## Mus musculus N-alpha-acetyltransferase 10 (Naa10) [Q9QY36]

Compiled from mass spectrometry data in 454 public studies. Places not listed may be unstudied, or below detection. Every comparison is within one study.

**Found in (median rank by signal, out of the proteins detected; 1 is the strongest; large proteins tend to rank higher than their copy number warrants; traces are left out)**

* small cell lung cancer cells	rank 700 of 5700 (1 study)
* neocortex	rank 760 of 5100 (1 study)
* anterior presomitic mesoderm	rank 1000 of 7500 (1 study)
* Ba/F3 cells	rank 860 of 4900 (3 studies, 820 to 1300)
* mini-oocytes	rank 950 of 6000 (1 study)
* somites	rank 1100 of 7500 (1 study)
* posterior presomitic mesoderm	rank 1100 of 7400 (1 study)
* blood progenitor cells	rank 1200 of 8300 (1 study)
* pluripotent stem cells	rank 1100 of 7000 (1 study)
* spinal cord stem cell cultures	rank 1200 of 7700 (1 study)
* Th2 cells	rank 1200 of 7200 (2 studies, 940 to 1400)
* head	rank 1100 of 5800 (1 study)
* MPC3 cells	rank 750 of 2500 (1 study)
* retinal progenitor cells	rank 1100 of 4700 (1 study)
* preCFU-E bone marrow progenitors	rank 1000 of 4400 (1 study)
* lung adenocarcinoma cells	rank 1200 of 5500 (1 study)
* neuroblastoma tumor	rank 1500 of 8200 (2 studies, 1300 to 1600)
* BV-2 cells	rank 1300 of 6100 (4 studies, 710 to 1300)
* CD8+ T cells	rank 1300 of 6600 (13 studies, middle half 1100 to 1600)
* pancreatic epithelial cells	rank 1200 of 5400 (1 study)
* neural progenitor cells	rank 1100 of 4600 (2 studies, 1000 to 1200)
* Hepa 1-6 cells	rank 1300 of 6100 (2 studies)
* E0771 cells	rank 1300 of 6000 (1 study)
* lymph node T cells	rank 1400 of 7000 (1 study)
* cytotoxic T cells	rank 1300 of 6600 (5 studies, 1200 to 1700)
* CD4+ T cells	rank 1400 of 6600 (8 studies, middle half 1200 to 1500)
* J774A.1 cells	rank 1400 of 5900 (1 study)
* MutuDC cells	rank 1400 of 6400 (1 study)
* Pfa1 cells	rank 1100 of 4100 (1 study)
* neural stem cells	rank 1400 of 6000 (2 studies, 1100 to 1700)
* C2C12 cells	rank 1500 of 7200 (1 study)
* LM3 cells	rank 1400 of 5800 (1 study)
* Hoxb8 progenitor cells	rank 1300 of 4800 (1 study)
* iKras PDAC cells	rank 1300 of 5100 (1 study)
* embryonic fibroblasts	rank 1400 of 5900 (22 studies, middle half 1000 to 1800)
* preMegE bone marrow progenitors	rank 1200 of 4200 (1 study)
* embryonic stem cells	rank 1300 of 5000 (24 studies, middle half 920 to 1700)
* T cells	rank 1400 of 6100 (3 studies, 1200 to 2200)
* AML12 cells	rank 1400 of 5600 (2 studies, 990 to 1800)
* quadriceps muscle	rank 1300 of 4700 (2 studies, 270 to 2300)
* spinal cord neural stem cells	rank 1400 of 5400 (1 study)
* hematopoietic progenitor cells	rank 1500 of 6600 (1 study)
* late 2-cell embryo	rank 1400 of 5200 (2 studies)
* CGR8 cells	rank 1500 of 6000 (1 study)
* blastocyst	rank 1300 of 4400 (3 studies, 1100 to 1600)
* full-grown oocytes	rank 1200 of 3800 (2 studies, 780 to 1600)
* BMA3.1A7 cells	rank 1500 of 5500 (1 study)
* embryo	rank 1400 of 5400 (2 studies, 1400 to 1500)
* activated splenocytes	rank 1400 of 5000 (1 study)
* ovary	rank 1600 of 6900 (2 studies, 1400 to 1900)
* MEF cells	rank 1400 of 5100 (1 study)
* Paneth cells	rank 1400 of 4600 (1 study)
* mammary tumor cells	rank 1000 of 2700 (1 study)
* Paneth cells (Mus musculus with Salmonella enterica)	rank 1400 of 4600 (1 study)
* late 1-cell embryo	rank 1500 of 5200 (2 studies, 1400 to 1600)
* bone marrow	rank 1600 of 6200 (3 studies, 1400 to 2400)
* LLC cells	rank 1500 of 5500 (1 study)
* bone marrow monocytes	rank 1300 of 4100 (1 study)
* kidney medullary cells	rank 1400 of 4200 (1 study)
* B16-F10 cells	rank 1800 of 7400 (1 study)
* IMG microglial cells	rank 1900 of 7700 (2 studies, 1800 to 1900)
* bone marrow pro/pre-B cells	rank 1400 of 4200 (1 study)
* pancreatic cancer cells	rank 1800 of 7100 (1 study)
* lung tumor-derived cells	rank 910 of 1800 (1 study)
* thymus	rank 1900 of 7800 (3 studies, 790 to 2400)
* RAW264.7 cells	rank 1600 of 5300 (3 studies, 1300 to 2100)
* morula	rank 1400 of 4300 (2 studies, 1400 to 1500)
* MII oocytes	rank 1600 of 5200 (2 studies, 1500 to 1700)
* reticulocytes	rank 1000 of 2000 (1 study)
* gastruloids	rank 1600 of 5000 (1 study)
* leukemia stem cells	rank 1700 of 6100 (2 studies, 960 to 2500)
* spleen T cells	rank 1300 of 3300 (1 study)
* embryonic cerebral cortex	rank 1800 of 6200 (2 studies, 1700 to 1800)
* NIH-3T3 cells	rank 1700 of 5300 (6 studies, 1300 to 2900)
* paw skin	rank 1900 of 6900 (2 studies, 1400 to 2400)
* LSK hematopoietic stem and progenitor cells	rank 890 of 1500 (1 study)
* Hoxb8-derived macrophages	rank 1500 of 4300 (1 study)
* cortical neurons (Mus musculus with West Nile virus)	rank 1600 of 4800 (1 study)
* fibroblasts	rank 1900 of 6400 (2 studies, 1600 to 2200)
* mIMCD-3 cells	rank 1700 of 5100 (2 studies, 1000 to 2400)
* activated B cells	rank 2100 of 7800 (2 studies, 1600 to 2600)
* γδT17 cells	rank 1900 of 6100 (1 study)
* immortalized macrophages	rank 1700 of 4900 (1 study)
* back skin	rank 1500 of 3600 (1 study)
* forebrain excitatory neurons	rank 1700 of 4700 (1 study)
* pancreatic cancer organoids	rank 1800 of 5100 (1 study)
* C2C12 myotubes	rank 1800 of 5300 (2 studies, 1000 to 2700)
* osteoclasts	rank 1500 of 3400 (1 study)
* cultured microglia	rank 2100 of 7000 (1 study)
* diaphragm	rank 2000 of 6100 (1 study)
* immortalized bone marrow-derived macrophages	rank 1800 of 5100 (3 studies, 1300 to 2100)
* bone marrow inflammatory monocytes	rank 2100 of 6700 (1 study)
* lung tumor	rank 1800 of 5000 (2 studies, 1800 to 1900)
* NCU10K cells	rank 1600 of 3600 (1 study)
* B cells	rank 2200 of 6800 (2 studies)
* spinal cord macrophages	rank 2400 of 8400 (1 study)
* peritoneal macrophages	rank 2200 of 6800 (1 study)
* B16 cells	rank 2000 of 5600 (1 study)
* lens	rank 1500 of 3100 (2 studies, 1400 to 1600)
* activated T cells	rank 1300 of 2300 (1 study)
* Th17 cells	rank 1800 of 4600 (2 studies, 1100 to 2600)
* T-cell blasts	rank 1800 of 4100 (1 study)
* colon (Mus musculus with Citrobacter rodentium)	rank 1900 of 4700 (1 study)
* Pfa1 embryonic fibroblasts	rank 1200 of 1900 (1 study)
* pancreas	rank 2400 of 7400 (2 studies, 2000 to 2700)
* RAW264.7 cells (Mus musculus with Streptococcus suis)	rank 1500 of 2800 (1 study)
* AML cells	rank 2100 of 5600 (1 study)
* midbrain	rank 2000 of 5100 (1 study)
* activated CD4+ T cells	rank 1900 of 4600 (2 studies, 1900 to 2000)
* ML-1 cells	rank 2400 of 7000 (1 study)
* intestinal crypts	rank 1800 of 4100 (1 study)
* granulosa cells	rank 1700 of 3200 (1 study)
* bone marrow-derived macrophages	rank 2300 of 6200 (7 studies, 1600 to 4700)
* heart	rank 2100 of 4900 (11 studies, middle half 1900 to 2600)
* spleen	rank 2600 of 7500 (9 studies, middle half 2100 to 2700)
* tenocytes	rank 2400 of 6200 (1 study)
* dorsal root ganglion	rank 2400 of 6600 (2 studies, 2400 to 2500)
* primary neurons	rank 2900 of 9200 (1 study)
* lens fiber cells	rank 1500 of 2300 (1 study)
* triceps brachii muscle	rank 1400 of 2000 (1 study)
* podocytes	rank 2600 of 7400 (1 study)
* colon	rank 2800 of 8200 (4 studies, 2600 to 3300)
* bEnd.3 cells	rank 2300 of 5300 (2 studies, 1700 to 2800)
* right ventricle	rank 2200 of 4900 (2 studies, 2100 to 2300)
* hypothalamus	rank 2500 of 6300 (5 studies, 1600 to 3700)
* Hoxb8-FL cells	rank 1600 of 2600 (1 study)
* muscle-tendon junction	rank 1800 of 3400 (1 study)
* hippocampal neurons	rank 2800 of 8000 (1 study)
* cortical neurons	rank 2400 of 5500 (7 studies, 1400 to 3100)
* left atrium	rank 2300 of 5300 (2 studies, 2200 to 2400)
* cortical cultures	rank 2100 of 4200 (1 study)
* large intestine	rank 2800 of 7300 (1 study)
* calvarial osteoblasts	rank 2300 of 4800 (1 study)
* cortico-hippocampal neurons	rank 2000 of 3800 (1 study)
* pericytes	rank 2300 of 5000 (1 study)
* oocytes	rank 2100 of 3900 (2 studies, 1400 to 2800)
* stomach	rank 2900 of 7700 (3 studies, 2800 to 3900)
* Y1 cells	rank 2000 of 3400 (1 study)
* spermatogonia	rank 2600 of 5900 (2 studies, 1800 to 3500)
* forepaw	rank 2000 of 3500 (1 study)
* muscle stem cells	rank 2600 of 5900 (2 studies, 2200 to 3000)
* kidney glomerulus	rank 3200 of 8800 (1 study)
* cerebellum	rank 2700 of 6300 (6 studies, 2100 to 3900)
* spleen B cells	rank 2700 of 5900 (2 studies, 2100 to 3200)
* blood myeloid cells	rank 2700 of 6000 (1 study)
* rectus femoris muscle	rank 1800 of 2700 (1 study)
* CLU177 cells	rank 2200 of 4100 (1 study)
* hepatoma cells	rank 3300 of 8600 (1 study)
* adipose tissue	rank 2800 of 6500 (1 study)
* liver	rank 2600 of 5600 (50 studies, middle half 2300 to 3200)
* testis	rank 3200 of 8400 (3 studies, 2900 to 5600)
* gonadal adipose tissue	rank 2800 of 6400 (1 study)
* right atrium	rank 2600 of 5500 (2 studies, 2600 to 2700)
* hepatocytes	rank 3100 of 7600 (3 studies, 960 to 3900)
* embryo head	rank 3100 of 7400 (1 study)
* cerebral cortex	rank 3000 of 6900 (6 studies, 2100 to 3400)
* lung neutrophils	rank 2300 of 4200 (1 study)
* kidney	rank 2900 of 6300 (12 studies, middle half 2600 to 3800)
* naive CD4+ T cells	rank 2500 of 4500 (1 study)
* skin fibroblasts	rank 2700 of 5400 (1 study)
* microglia	rank 2900 of 6300 (7 studies, 1600 to 3600)
* gastrocnemius muscle	rank 2200 of 3400 (3 studies, 1900 to 2400)
* left ventricle	rank 2600 of 4900 (4 studies, 1800 to 3300)
* lung	rank 3000 of 6600 (11 studies, middle half 2800 to 3500)
* cortical cultures (Mus musculus with Human alphaherpesvirus 1)	rank 2400 of 4100 (1 study)
* naive CD8+ T cells	rank 2500 of 4300 (1 study)
* NSC-34 cells	rank 3000 of 6300 (1 study)
* preosteoclasts	rank 2800 of 5600 (1 study)
* bone marrow neutrophils	rank 2400 of 4100 (2 studies, 2200 to 2600)
* calvaria	rank 2600 of 4600 (1 study)
* soleus muscle	rank 2700 of 5000 (3 studies, 2200 to 2900)
* visceral adipose tissue	rank 3100 of 6400 (2 studies, 2800 to 3400)
* brown adipose tissue	rank 2800 of 5300 (6 studies, 2700 to 4100)
* gastric epithelial cells	rank 2500 of 4400 (1 study)
* pelvis	rank 3000 of 6100 (1 study)
* splenic red pulp macrophages	rank 3100 of 6400 (1 study)
* skeletal muscle	rank 2400 of 3700 (8 studies, middle half 2100 to 2800)
* thalamus	rank 3700 of 8800 (1 study)
* subcutaneous adipose tissue	rank 3100 of 6200 (2 studies, 2600 to 3600)
* hippocampus	rank 3000 of 5700 (20 studies, middle half 2600 to 3100)
* forearm bone	rank 3200 of 6400 (1 study)
* femur	rank 3100 of 6200 (1 study)
* MIN6 cells	rank 3000 of 5600 (2 studies, 1400 to 4600)
* thoracic aorta	rank 3600 of 7900 (1 study)
* spinal cord	rank 2900 of 5300 (2 studies, 2200 to 3600)
* marginal zone B cells	rank 2800 of 4900 (1 study)
* splenic marginal zone B cells	rank 2800 of 4900 (1 study)
* glomeruli	rank 4000 of 9700 (1 study)
* small intestine	rank 3100 of 6000 (2 studies, 3000 to 3300)
* ileum	rank 3200 of 6100 (1 study)
* striatum	rank 3200 of 6100 (6 studies, 1900 to 3600)
* neural retina	rank 3200 of 6200 (2 studies, 2900 to 3500)
* Hoxb8-derived neutrophils	rank 2600 of 3900 (1 study)
* sciatic nerve	rank 3300 of 6400 (3 studies, 2000 to 3600)
* cecum	rank 2700 of 4200 (1 study)
* Neuro-2a cells	rank 3400 of 6900 (3 studies, 1500 to 3600)
* intestinal epithelial cells	rank 3500 of 7300 (1 study)
* cardiac outflow tract	rank 3300 of 6200 (1 study)
* heart left ventricle	rank 2800 of 4600 (2 studies, 2200 to 3500)
* distal colon	rank 3200 of 6000 (1 study)
* dentate gyrus granule cell layer	rank 2600 of 3700 (1 study)
* proximal colon	rank 3200 of 5900 (1 study)
* brain	rank 3400 of 6000 (22 studies, middle half 2900 to 3800)
* pancreatic islets	rank 3700 of 7200 (4 studies, 3100 to 4000)
* colon epithelial cells	rank 3600 of 6800 (3 studies, 1200 to 3900)
* gonadal white adipocytes	rank 3900 of 7600 (1 study)
* brain endothelial cells	rank 3800 of 7200 (1 study)
* dentate gyrus	rank 3100 of 4700 (1 study)
* prefrontal cortex	rank 3600 of 6300 (2 studies, 2900 to 4200)
* intestine	rank 4000 of 7800 (2 studies, 3900 to 4100)
* kidney tubules	rank 3700 of 6600 (1 study)
* retina	rank 3700 of 6100 (5 studies, 2400 to 3800)
* subcutaneous white adipose tissue	rank 3900 of 7100 (2 studies, 2900 to 5000)
* cortical GFP-negative cells	rank 3200 of 4700 (1 study)
* nucleus accumbens	rank 3500 of 5400 (1 study)
* N9 microglia	rank 3800 of 6300 (1 study)
* epididymal white adipose tissue	rank 3800 of 6200 (3 studies, 3100 to 4600)
* corpus callosum	rank 3500 of 5100 (2 studies, 3100 to 3900)
* glomerulus	rank 3900 of 6300 (3 studies, 1600 to 4700)
* MH22a cells	rank 4000 of 6300 (1 study)
* astrocytes	rank 4200 of 6800 (2 studies, 4100 to 4300)
* spermatocytes	rank 4400 of 7000 (1 study)
* cortex	rank 4500 of 6700 (1 study)

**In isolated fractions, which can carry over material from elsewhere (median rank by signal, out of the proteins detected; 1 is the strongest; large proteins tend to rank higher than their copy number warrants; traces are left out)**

* T-cell blasts, exosomes	rank 280 of 3100 (1 study)
* J774 macrophages, light membranes	rank 360 of 3100 (1 study)
* hippocampus, soluble fraction	rank 310 of 1500 (1 study)
* blood plasma, extracellular vesicles	rank 460 of 1500 (1 study)
* embryonic stem cells, nucleus	rank 770 of 4200 (3 studies, 600 to 1800)
* mesothelial cells, cytosol	rank 830 of 4200 (1 study)
* T-cell blasts, T-cell immunological synaptosomes	rank 750 of 3300 (1 study)
* C2C12 cells, cytoplasm	rank 1100 of 6900 (1 study)
* small intestinal epithelial cells, cytosol	rank 1000 of 4900 (1 study)
* stem cells, chromatin	rank 1100 of 4300 (1 study)
* bone marrow, cytoplasm	rank 1400 of 7300 (1 study)
* brain endothelial cells, extracellular vesicles	rank 1200 of 4900 (1 study)
* hippocampus, cytosol	rank 2000 of 7800 (1 study)
* cerebral cortex, cytosol	rank 2300 of 8200 (1 study)

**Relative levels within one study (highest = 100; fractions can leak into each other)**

* left ventricle 100, right ventricle 68, left atrium 64, right atrium 45
* thymus 100, spleen 26
* BV-2 cells 100, cultured microglia 48, microglia 27
* bone marrow 100, spleen 79, large intestine 62, stomach 57, down to small intestine 40
* fractions of neural stem cells: cytosol 100, whole 49, nucleus 12
* fractions of 4T1 cells: large extracellular vesicles 100, 2800 g pellet 81, small extracellular vesicles 60, blebbisomes 46

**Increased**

* high-fat diet vs normal chow diet — aorta arch of adult male Ldlr-/- mice — quantified only in High-fat diet (n=5)
* LPS + IL-4 stimulation vs naive — primary B cells from mouse lymph nodes, activated in culture — 2.1× (n=3)
* activated vs naive — primary B cells from mouse lymph nodes — 2.4× (n=3)
* LPS and IL-4 (24 h) vs naive — CD19+ B cells sorted from lymph nodes of adult C57BL/6 mice — 2.9× (n=3)
* anti-CD40 (40 h) vs naive — B cells purified from lymph nodes of adult C57BL/6 mice — 1.8× (n=3)
* anti-CD40 + IL-4 (40 h) vs naive — B cells purified from lymph nodes of adult C57BL/6 mice — 2.6× (n=3)
* anti-IgM (40 h) vs naive — B cells purified from lymph nodes of adult C57BL/6 mice — 3× (n=3)
* anti-IgM + anti-CD40 (40 h) vs naive — B cells purified from lymph nodes of adult C57BL/6 mice — 3.2× (n=3); this study has 2 more such comparisons
* CD3/CD28 stimulation for 48 h vs not stimulated, Foxk1 knockout — CD8+ T cells from wild-type mice — 2.5× (n=4)
* day 3 vs day 0 of reprogramming, wild-type — mouse embryonic fibroblasts and early iPSC colonies during reprogramming with Yamanaka factors — 2.4× (n=3)
* day 3 vs day 0 of reprogramming, CYLD-deficient — mouse embryonic fibroblasts and early iPSC colonies during reprogramming with Yamanaka factors — 2.2× (n=3)
* 48 h of epiblast-like cell induction vs untreated — mouse embryonic stem cells (E14TG2a) differentiated towards epiblast-like cells — 1.8× (n=4)
* 72 h of epiblast-like cell induction vs untreated — mouse embryonic stem cells (E14TG2a) differentiated towards epiblast-like cells — 1.7× (n=4)
* IL-4 vs untreated — cultured primary mouse mast cells — 1.6× (n=4)
* IgE and IL-33 vs untreated — cultured primary mouse mast cells — 1.6× (n=4)
* IL-4 and IL-33 vs untreated — cultured primary mouse mast cells — 1.8× (n=4)
* IgE, IL-4 and IL-33 vs untreated — cultured primary mouse mast cells — 1.8× (n=4)

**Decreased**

* Myc knockout vs control — splenic follicular B cells from mice, sorted and activated in culture with anti-IgM and IL-4 for 24 h — 1.6× (n=3)
* wild-type C. rodentium-attached cells (6 dpi) vs uninfected — EpCAM+ colonic epithelial cells sorted from distal colon of C57BL/6 mice — 1.4× (n=3)
* CRM12 C. rodentium-attached cells (6 dpi) vs uninfected — EpCAM+ colonic epithelial cells sorted from distal colon of C57BL/6 mice — 1.4× (n=3)
* CYLD-deficient vs wild-type, day 3 of reprogramming — mouse embryonic fibroblasts and early iPSC colonies during reprogramming with Yamanaka factors — 1.8× (n=3)
* CYLD-deficient vs wild-type, day 4 of reprogramming — mouse embryonic fibroblasts and early iPSC colonies during reprogramming with Yamanaka factors — 1.7× (n=3)
* day 4 neutrophils vs day 0 progenitors, control cells — neutrophils differentiated from mouse Hoxb8 cells for 4 days vs mouse Hoxb8 cell-derived progenitors, before differentiation — 2.9× (n=3)
* wild-type Citrobacter rodentium infection vs uninfected — intestinal epithelial cells isolated from the colon of mice — 1.3× (n=2)
* osmotic stress (sucrose 450 mosm/L, 24 h) vs control medium, both Bpgm knockdown — mouse embryonic fibroblast (MEF) cells — 1.8× (n=5)

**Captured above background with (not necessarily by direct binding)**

* Advillin-Cre TurboID vs Cre-negative control, both given biotin water — streptavidin pull-downs from L3-L5 dorsal root ganglia of adult mice fed biotin water — quantified only in TurboID neurons (n=8)
* anti-SUZ12 IP vs IgG control IP — immunoprecipitations from nuclear extracts of mouse E14 embryonic stem cells — quantified only in SUZ12 WT (n=3)
* anti-JARID2 IP vs IgG control IP — immunoprecipitations from nuclear extracts of mouse E14 embryonic stem cells — quantified only in JARID2 WT (n=3)

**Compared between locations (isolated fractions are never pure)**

* brain capillary fraction vs whole brain lysate — Mus musculus — 1.7× lower (n=4)
* lung vs liver, ZT7 — Mus musculus nuclear extract — 1.5× lower (n=3)
* nucleus vs whole cell input — mouse neural stem cells — 4.2× lower (n=4)
* nucleus vs cytosol — mouse neural stem cells — 8× lower (n=4)
* right atrium vs right ventricle — heart tissue of mice — 1.5× lower (n=3)
* TIS vs parental cell lysate — Mus musculus T-cell blasts — 5.1× higher (n=3)
* exosomes vs parental cell lysate — Mus musculus T-cell blasts — 29× higher (n=3)
* TIS vs parental cell lysate — Mus musculus T-cell blasts — 16× higher (n=3)
* exosomes vs parental cell lysate — Mus musculus T-cell blasts — 1.6× higher (n=3)
* tendon vs muscle-tendon junction — soleus muscle of mice, dissected into parts — 2.3× lower (n=4)
* thymus vs spleen — Mus musculus — 2.9× higher (n=3)

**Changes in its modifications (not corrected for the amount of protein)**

* S108 phosphorylation (Q9QY36): 32 °C vs 37 °C, both in 350 mOsm/l medium — quiescent primary lung fibroblasts from mice, grown to confluence in culture — 2× lower (n=2)
* S205 phosphorylation (Q9QY36): dexamethasone vs untreated, both insulin-stimulated — mouse 3T3-L1 adipocytes differentiated in culture — 1.7× higher (n=4)
* S205 phosphorylation (Q9QY36): dexamethasone vs untreated, both unstimulated — mouse 3T3-L1 adipocytes differentiated in culture — 2× higher (n=4)
* S205 phosphorylation (Q9QY36): EPO vs untreated, wild-type JAK2 — mouse Ba/F3 pro-B cells expressing JAK2 — 1.5× lower (n=4)
* S209 phosphorylation (Q9QY36): chronic insulin vs untreated, both insulin-stimulated — mouse 3T3-L1 adipocytes differentiated in culture — 1.5× higher (n=4)
* S209 phosphorylation (Q9QY36): dexamethasone vs untreated, both insulin-stimulated — mouse 3T3-L1 adipocytes differentiated in culture — 1.6× higher (n=4)
* S209 phosphorylation (Q9QY36): dexamethasone vs untreated, both unstimulated — mouse 3T3-L1 adipocytes differentiated in culture — 1.7× higher (n=4)
* S209 phosphorylation (Q9QY36): EPO vs untreated, wild-type JAK2 — mouse Ba/F3 pro-B cells expressing JAK2 — 1.5× lower (n=4)
* S209 phosphorylation (Q9QY36): ruxolitinib and EPO vs EPO alone, wild-type JAK2 — mouse Ba/F3 pro-B cells expressing JAK2 — 1.9× higher (n=4)
* S209 phosphorylation (Q9QY36): HBSS starvation (1 h) vs fed DMEM, in ULK1-re-expressing cells — ULK1/ULK2 double knockout mouse embryonic fibroblasts — 1.7× higher (n=5)
* S213 and/or S216 phosphorylation (Q9QY36): Ybx1 shRNA knockdown vs non-targeting shRNA — mouse Ba/F3 pro-B cells expressing JAK2 V617F — 1.7× higher (n=4)